# dph-2 – 2-(3-amino-3-carboxypropyl)histidine synthase subunit 2, Caenorhabditis elegans

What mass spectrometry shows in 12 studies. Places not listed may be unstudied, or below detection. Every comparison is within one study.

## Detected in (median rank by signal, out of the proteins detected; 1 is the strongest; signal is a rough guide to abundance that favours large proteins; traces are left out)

- whole animal	rank 2600 of 5500 (2 studies, 2300 to 2900)
- L4 larva	rank 2900 of 6000 (1 study)
- whole organism	rank 2800 of 5100 (3 studies, 2600 to 3500)
- whole body	rank 2800 of 5200 (5 studies, 2700 to 3500)
- young adult	rank 3300 of 5400 (1 study)

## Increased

- ncl-1 RNAi vs control RNAi at adult day 2 [whole adult Caenorhabditis elegans worms fed E. coli HT115]: 1.6× (n=5)
- ncl-1 RNAi vs control RNAi at adult day 6 [whole adult Caenorhabditis elegans worms fed E. coli HT115]: 1.8× (n=5)
- ncl-1 RNAi vs control RNAi at adult day 12 [whole adult Caenorhabditis elegans worms fed E. coli HT115]: 1.8× (n=5)

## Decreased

- ufd-3 mutant vs wild type [whole Caenorhabditis elegans worms]: 2.1× (n=3)